Proteins of mock-infected human term placental villous explants (1 to 322 of 3228)

Chorionic villi from term placentas delivered by elective caesarean section were cut into small explants and kept floating in culture medium. These explants were mock-infected, meaning they were handled like the virus-exposed explants but without Zika virus, and harvested after 6 hours. The villi contain trophoblast covering a stroma of fibroblasts, fetal blood vessels and immune cells.

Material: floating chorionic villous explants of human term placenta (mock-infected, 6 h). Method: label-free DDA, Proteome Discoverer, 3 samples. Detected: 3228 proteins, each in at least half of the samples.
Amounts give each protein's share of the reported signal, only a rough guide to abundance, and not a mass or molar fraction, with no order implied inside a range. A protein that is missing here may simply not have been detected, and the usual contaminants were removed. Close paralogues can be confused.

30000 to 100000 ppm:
  ACTB Actin, cytoplasmic 1
  COL6A3 Collagen alpha-3(VI) chain
  HBA1 Hemoglobin subunit alpha
  HBG1 Hemoglobin subunit gamma-1

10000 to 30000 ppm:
  FGA Fibrinogen alpha chain
  FGB Fibrinogen beta chain
  FGG Fibrinogen gamma chain
  H2AC20 Histone H2A type 2-C
  H2BC12L Histone H2B type F-S
  H2BC21 Histone H2B type 2-E
  HBB Hemoglobin subunit beta
  KRT8 Keratin, type II cytoskeletal 8
  MYH9 Myosin-9
  VIM Vimentin

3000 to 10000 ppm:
  ACTC1 Actin, alpha cardiac muscle 1
  ACTN4 Alpha-actinin-4
  ALB Albumin
  ANXA1 Annexin A1
  ANXA2 Annexin A2
  CLTC Clathrin heavy chain 1
  COL14A1 Collagen alpha-1(XIV) chain
  COL6A1 Collagen alpha-1(VI) chain
  COL6A2 Collagen alpha-2(VI) chain
  EEF1A1 Elongation factor 1-alpha 1
  FBN1 Fibrillin-1
  FLNA Filamin-A
  H1-2 Histone H1.2
  H1-4 Histone H1.4
  H2AJ Histone H2A.J
  H3C1 Histone H3.1
  H4C1 Histone H4
  HBG2 Hemoglobin subunit gamma-2
  HSPA5 Endoplasmic reticulum chaperone BiP
  HSPG2 Basement membrane-specific heparan sulfate proteoglycan core protein
  KRT18 Keratin, type I cytoskeletal 18
  KRT19 Keratin, type I cytoskeletal 19
  KRT7 Keratin, type II cytoskeletal 7
  LAMA2 Laminin subunit alpha-2
  LAMB2 Laminin subunit beta-2
  LAMC1 Laminin subunit gamma-1
  LMNA Prelamin-A/C
  NID1 Nidogen-1
  P4HB Protein disulfide-isomerase
  PLEC Plectin
  TGM2 Protein-glutamine gamma-glutamyltransferase 2
  TLN1 Talin-1
  TPM4 Tropomyosin alpha-4 chain
  TUBA1A Tubulin alpha-1A chain
  TUBB Tubulin beta chain

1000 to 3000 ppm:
  ACTBL2 Beta-actin-like protein 2
  ACTN1 Alpha-actinin-1
  AHNAK Neuroblast differentiation-associated protein AHNAK
  ALDOA Fructose-bisphosphate aldolase A
  ANXA5 Annexin A5
  ANXA6 Annexin A6
  ATP5F1A ATP synthase F(1) complex subunit alpha, mitochondrial
  ATP5F1B ATP synthase F(1) complex subunit beta, mitochondrial
  BGN Biglycan
  CALD1 Caldesmon
  CALR Calreticulin
  CANX Calnexin
  CAPN6 Calpain-6
  CKAP4 Cytoskeleton-associated protein 4
  COL1A1 Collagen alpha-1(I) chain
  COL1A2 Collagen alpha-2(I) chain
  CYP19A1 Aromatase
  DCN Decorin
  DSP Desmoplakin
  DYNC1H1 Cytoplasmic dynein 1 heavy chain 1
  EEF2 Elongation factor 2
  ENO1 Alpha-enolase
  EZR Ezrin
  F13A1 Coagulation factor XIII A chain
  FBN2 Fibrillin-2
  FLNB Filamin-B
  FN1 Fibronectin
  GAPDH Glyceraldehyde-3-phosphate dehydrogenase
  GSN Gelsolin
  H1-5 Histone H1.5
  H2AC25 Histone H2A type 3
  HADHA Trifunctional enzyme subunit alpha, mitochondrial
  HNRNPA1 Heterogeneous nuclear ribonucleoprotein A1
  HNRNPA2B1 Heterogeneous nuclear ribonucleoproteins A2/B1
  HNRNPA3 Heterogeneous nuclear ribonucleoprotein A3
  HNRNPAB Heterogeneous nuclear ribonucleoprotein A/B
  HNRNPK Heterogeneous nuclear ribonucleoprotein K
  HNRNPU Heterogeneous nuclear ribonucleoprotein U
  HSD11B2 11-beta-hydroxysteroid dehydrogenase type 2
  HSD3B1 3 beta-hydroxysteroid dehydrogenase/Delta 5-->4-isomerase type 1
  HSP90AA1 Heat shock protein HSP 90-alpha
  HSP90B1 Endoplasmin
  HSPA8 Heat shock cognate 71 kDa protein
  HSPB1 Heat shock protein beta-1
  HSPD1 60 kDa heat shock protein, mitochondrial
  IDH2 Isocitrate dehydrogenase [NADP], mitochondrial
  LAMA4 Laminin subunit alpha-4
  LAMA5 Laminin subunit alpha-5
  LAMB1 Laminin subunit beta-1
  LGALS1 Galectin-1
  LMNB2 Lamin-B2
  LUM Lumican
  MAOA Amine oxidase [flavin-containing] A
  MDH2 Malate dehydrogenase, mitochondrial
  MOGS Mannosyl-oligosaccharide glucosidase
  MSN Moesin
  MTCH1 Mitochondrial carrier homolog 1
  MYH10 Myosin-10
  MYH11 Myosin-11
  MYL6 Myosin light polypeptide 6
  NID2 Nidogen-2
  NUDT21 Cleavage and polyadenylation specificity factor subunit 5
  PDIA3 Protein disulfide-isomerase A3
  PFN1 Profilin-1
  PGK1 Phosphoglycerate kinase 1
  POR NADPH--cytochrome P450 reductase
  PPIA Peptidyl-prolyl cis-trans isomerase A
  PPM1G Protein phosphatase 1G
  PRDX1 Peroxiredoxin-1
  PRDX2 Peroxiredoxin-2
  RASA4B Ras GTPase-activating protein 4B
  RPL10 Large ribosomal subunit protein uL16
  RPN1 Dolichyl-diphosphooligosaccharide--protein glycosyltransferase subunit 1
  RPS3A Small ribosomal subunit protein eS1
  RPS6 Small ribosomal subunit protein eS6
  RRBP1 Ribosome-binding protein 1
  SERPINH1 Serpin H1
  SLC25A6 ADP/ATP translocase 3
  SLC2A1 Solute carrier family 2, facilitated glucose transporter member 1
  SPTAN1 Spectrin alpha chain, non-erythrocytic 1
  SPTBN1 Spectrin beta chain, non-erythrocytic 1
  SUCLG1 Succinate--CoA ligase [ADP/GDP-forming] subunit alpha, mitochondrial
  TAGLN Transgelin
  TF Serotransferrin
  TFRC Transferrin receptor protein 1
  TINAGL1 Tubulointerstitial nephritis antigen-like
  TPM1 Tropomyosin alpha-1 chain
  VCL Vinculin
  VCP Transitional endoplasmic reticulum ATPase
  WARS1 Tryptophan--tRNA ligase, cytoplasmic
  YWHAZ 14-3-3 protein zeta/delta

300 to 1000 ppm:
  A2M Alpha-2-macroglobulin
  ACADVL Very long-chain specific acyl-CoA dehydrogenase, mitochondrial
  ACO2 Aconitate hydratase, mitochondrial
  AKR1B1 Aldo-keto reductase family 1 member B1
  ANXA4 Annexin A4
  AP2A1 AP-2 complex subunit alpha-1
  APMAP Adipocyte plasma membrane-associated protein
  ARF1 ADP-ribosylation factor 1
  ATP1A1 Sodium/potassium-transporting ATPase subunit alpha-1
  ATP2B4 Plasma membrane calcium-transporting ATPase 4
  ATP5PD ATP synthase peripheral stalk subunit d, mitochondrial
  BCAP31 B-cell receptor-associated protein 31
  BLVRB Flavin reductase (NADPH)
  CALM3 Calmodulin-3
  CAP1 Adenylyl cyclase-associated protein 1
  CAPZB F-actin-capping protein subunit beta
  CAT Catalase
  CAVIN1 Caveolae-associated protein 1
  CCT2 T-complex protein 1 subunit beta
  CCT3 T-complex protein 1 subunit gamma
  CCT5 T-complex protein 1 subunit epsilon
  CDC42 Cell division control protein 42 homolog
  CFL1 Cofilin-1
  CLIC1 Chloride intracellular channel protein 1
  CLU Clusterin
  CMPK1 UMP-CMP kinase
  COL15A1 Collagen alpha-1(XV) chain
  COX4I1 Cytochrome c oxidase subunit 4 isoform 1, mitochondrial
  COX5A Cytochrome c oxidase subunit 5A, mitochondrial
  CSE1L Exportin-2
  CSH2 Chorionic somatomammotropin hormone 2
  CTNNA1 Catenin alpha-1
  CTNNB1 Catenin beta-1
  CTNND1 Catenin delta-1
  CUL5 Cullin-5
  CYB5R1 NADH-cytochrome b5 reductase 1
  CYP11A1 Cholesterol side-chain cleavage enzyme, mitochondrial
  DDOST Dolichyl-diphosphooligosaccharide--protein glycosyltransferase 48 kDa subunit
  DDX17 Probable ATP-dependent RNA helicase DDX17
  DES Desmin
  DHX9 ATP-dependent RNA helicase A
  DLD Dihydrolipoyl dehydrogenase, mitochondrial
  DNM2 Dynamin-2
  DPYSL2 Dihydropyrimidinase-related protein 2
  DYSF Dysferlin
  ECH1 Delta(3,5)-Delta(2,4)-dienoyl-CoA isomerase, mitochondrial
  EEF1B2 Elongation factor 1-beta
  EGFR Epidermal growth factor receptor
  EHD1 EH domain-containing protein 1
  EHD2 EH domain-containing protein 2
  EHD4 EH domain-containing protein 4
  EIF3B Eukaryotic translation initiation factor 3 subunit B
  EIF3E Eukaryotic translation initiation factor 3 subunit E
  EIF4A1 Eukaryotic initiation factor 4A-I
  ENPP1 Ectonucleotide pyrophosphatase/phosphodiesterase family member 1
  ETFA Electron transfer flavoprotein subunit alpha, mitochondrial
  FABP5 Fatty acid-binding protein 5
  FKBP11 Peptidyl-prolyl cis-trans isomerase FKBP11
  FNDC3A Fibronectin type-III domain-containing protein 3A
  FSCN1 Fascin
  GANAB Neutral alpha-glucosidase AB
  GDI2 Rab GDP dissociation inhibitor beta
  GLUD1 Glutamate dehydrogenase 1, mitochondrial
  GNAI2 Guanine nucleotide-binding protein G(i) subunit alpha-2
  GNB2 Guanine nucleotide-binding protein G(I)/G(S)/G(T) subunit beta-2
  GOT2 Aspartate aminotransferase, mitochondrial
  H1-0 Histone H1.0
  HADHB Trifunctional enzyme subunit beta, mitochondrial
  HBD Hemoglobin subunit delta
  HBZ Hemoglobin subunit zeta
  HDHD3 Haloacid dehalogenase-like hydrolase domain-containing protein 3
  HMGB1 High mobility group protein B1
  HNRNPC Heterogeneous nuclear ribonucleoproteins C1/C2
  HNRNPD Heterogeneous nuclear ribonucleoprotein D0
  HNRNPH1 Heterogeneous nuclear ribonucleoprotein H
  HNRNPL Heterogeneous nuclear ribonucleoprotein L
  HNRNPM Heterogeneous nuclear ribonucleoprotein M
  HNRNPR Heterogeneous nuclear ribonucleoprotein R
  HNRNPUL2 Heterogeneous nuclear ribonucleoprotein U-like protein 2
  HP1BP3 Heterochromatin protein 1-binding protein 3
  HSD17B2 17-beta-hydroxysteroid dehydrogenase type 2
  HSP90AB1 Heat shock protein HSP 90-beta
  HSPA1B Heat shock 70 kDa protein 1B
  HSPA2 Heat shock-related 70 kDa protein 2
  HSPA9 Stress-70 protein, mitochondrial
  HSPE1 10 kDa heat shock protein, mitochondrial
  ILVBL 2-hydroxyacyl-CoA lyase 2
  IMMT MICOS complex subunit MIC60
  IQGAP1 Ras GTPase-activating-like protein IQGAP1
  ITGA6 Integrin alpha-6
  ITGB1 Integrin beta-1
  ITGB4 Integrin beta-4
  JUP Junction plakoglobin
  KHSRP Far upstream element-binding protein 2
  LAMC3 Laminin subunit gamma-3
  LASP1 LIM and SH3 domain protein 1
  LDHB L-lactate dehydrogenase B chain
  LIN28B Protein lin-28 homolog B
  LMNB1 Lamin-B1
  LRP2 Low-density lipoprotein receptor-related protein 2
  MACROH2A1 Core histone macro-H2A.1
  MATR3 Matrin-3
  MFAP2 Microfibrillar-associated protein 2
  MYL12B Myosin regulatory light chain 12B
  MYO1C Unconventional myosin-Ic
  MYOF Myoferlin
  NCL Nucleolin
  NDUFV1 NADH dehydrogenase [ubiquinone] flavoprotein 1, mitochondrial
  NME2 Nucleoside diphosphate kinase B
  NONO Non-POU domain-containing octamer-binding protein
  NPM1 Nucleophosmin
  NUMA1 Nuclear mitotic apparatus protein 1
  OGDH 2-oxoglutarate dehydrogenase complex component E1
  OPA1 Dynamin-like GTPase OPA1, mitochondrial
  PABPC1 Polyadenylate-binding protein 1
  PCBP1 Poly(rC)-binding protein 1
  PDIA4 Protein disulfide-isomerase A4
  PDIA6 Protein disulfide-isomerase A6
  PECAM1 Platelet endothelial cell adhesion molecule
  PFDN6 Prefoldin subunit 6
  PGAM1 Phosphoglycerate mutase 1
  PHB1 Prohibitin 1
  PKM Pyruvate kinase PKM
  PPIB Peptidyl-prolyl cis-trans isomerase B
  PPIG Peptidyl-prolyl cis-trans isomerase G
  PRDX3 Thioredoxin-dependent peroxide reductase, mitochondrial
  PRELP Prolargin
  PRKCSH Glucosidase 2 subunit beta
  PRKDC DNA-dependent protein kinase catalytic subunit
  PTBP1 Polypyrimidine tract-binding protein 1
  PZP Pregnancy zone protein
  RAB1A Ras-related protein Rab-1A
  RAN GTP-binding nuclear protein Ran
  RPL15 Large ribosomal subunit protein eL15
  RPL3 Large ribosomal subunit protein uL3
  RPL4 Large ribosomal subunit protein uL4
  RPL6 Large ribosomal subunit protein eL6
  RPL7A Large ribosomal subunit protein eL8
  RPL8 Large ribosomal subunit protein uL2
  RPLP2 Large ribosomal subunit protein P2
  RPN2 Dolichyl-diphosphooligosaccharide--protein glycosyltransferase subunit 2
  RPS11 Small ribosomal subunit protein uS17
  RPS2 Small ribosomal subunit protein uS5
  RPS25 Small ribosomal subunit protein eS25
  RPS3 Small ribosomal subunit protein uS3
  RPS4X Small ribosomal subunit protein eS4, X isoform
  RPS9 Small ribosomal subunit protein uS4
  S100A11 Protein S100-A11
  S100P Protein S100-P
  SEC22B Vesicle-trafficking protein SEC22b
  SEPTIN11 Septin-11
  SEPTIN2 Septin-2
  SEPTIN7 Septin-7
  SEPTIN9 Septin-9
  SFPQ Splicing factor, proline- and glutamine-rich
  SGTA Small glutamine-rich tetratricopeptide repeat-containing protein alpha
  SLC16A1 Monocarboxylate transporter 1
  SLC25A3 Solute carrier family 25 member 3
  SLC3A2 Amino acid transporter heavy chain SLC3A2
  SLC4A1 Band 3 anion transport protein
  SND1 Staphylococcal nuclease domain-containing protein 1
  SPTB Spectrin beta chain, erythrocytic
  STOM Stomatin
  SVEP1 Sushi, von Willebrand factor type A, EGF and pentraxin domain-containing protein 1
  TAGLN2 Transgelin-2
  TGFBI Transforming growth factor-beta-induced protein ig-h3
  TKT Transketolase
  TOLLIP Toll-interacting protein
  TPI1 Triosephosphate isomerase
  TPM2 Tropomyosin beta chain
  TPR Nucleoprotein TPR
  TRIM28 Transcription intermediary factor 1-beta
  TRIM33 E3 ubiquitin-protein ligase TRIM33
  TUFM Elongation factor Tu, mitochondrial
  TXNDC5 Thioredoxin domain-containing protein 5
  UBA1 Ubiquitin-like modifier-activating enzyme 1
  UBE2L3 Ubiquitin-conjugating enzyme E2 L3
  UQCRC1 Cytochrome b-c1 complex subunit 1, mitochondrial
  VTN Vitronectin
  WDR1 WD repeat-containing protein 1
  XRCC6 X-ray repair cross-complementing protein 6
  YWHAQ 14-3-3 protein theta

The haemoglobins lead the list, and fetal gamma-globin is prominent among them, which reflects blood retained in the villous vessels; fibrinogen likely comes from blood and fibrin deposits as well. Collagen VI, laminins, nidogen-1 and perlecan mark the villous stroma and basement membrane, while keratins 7, 8, 18 and 19 and aromatase (CYP19A1) point to the trophoblast layer.